# Csf2 (Granulocyte-macrophage colony-stimulating factor) in Mus musculus

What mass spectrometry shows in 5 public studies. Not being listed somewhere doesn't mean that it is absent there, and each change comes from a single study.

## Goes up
- primary CD4+ T cells from mice transduced with a Foxk1 vector vs primary CD4+ T cells from mice transduced with an empty vector | FOXK1 overexpression vs empty vector, both activated with CD3/CD28 for 48 h | 1.9-fold (n=4)
- primary CD4+ T cells from mice transduced with an empty vector | CD3/CD28 activation for 48 h vs non-stimulated, empty vector | quantified only in Control 48 h (n=4)
- in vitro activated cytotoxic T lymphocytes from mouse, maintained in IL-2 | 4.5 h anti-CD3 restimulation vs IL-2 only, wild type | 31-fold (n=4)
- mouse cytotoxic T lymphocytes (CD8+ effector T cells) expanded in culture | anti-CD3 restimulation (4.5 h) vs IL-2 maintained unstimulated, both untreated | 39-fold (n=4)
- medium conditioned for 24 h by gonadal white adipose tissue adipocytes from high-fat-diet-fed mice | medium from Atg7 knockout adipocytes vs medium from wild type adipocytes, both on high-fat diet | 1.6-fold (n=4)

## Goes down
- in vitro activated cytotoxic T lymphocytes from mouse, maintained in IL-2 | Usp30 knockout vs wild type, both restimulated with anti-CD3 for 4.5 h | 2.2-fold (n=4)
- in vitro activated cytotoxic T lymphocytes from mouse, maintained in IL-2 | cycloheximide vs none, during 4.5 h anti-CD3 restimulation, wild type | 30-fold (n=4)
- in vitro activated cytotoxic T lymphocytes from mouse, maintained in IL-2 | cycloheximide vs none, during 4.5 h anti-CD3 restimulation, Usp30 knockout | 14-fold (n=4)
- secreted proteins in serum-free culture supernatant of in vitro activated and expanded CD8+ cytotoxic T cells (CTL) from P14 TCR-transgenic mice | MEK inhibitor PD184252 vs vehicle, both TCR stimulated for 4 h | 19-fold (n=3)
- secreted proteins in serum-free culture supernatant of in vitro activated and expanded CD8+ cytotoxic T cells (CTL) from P14 TCR-transgenic mice | PP2 vs vehicle, both TCR stimulated for 4 h | 4.7-fold (n=3)
- mouse cytotoxic T lymphocytes (CD8+ effector T cells) expanded in culture | doxycycline (4.5 h) vs untreated, both restimulated with anti-CD3 | 2.4-fold (n=4)
- in vitro-differentiated OT-I effector cytotoxic T lymphocytes from mouse splenocytes | actinomycin D vs DMSO in anti-CD3-stimulated cells (4 h) | 10-fold (n=4)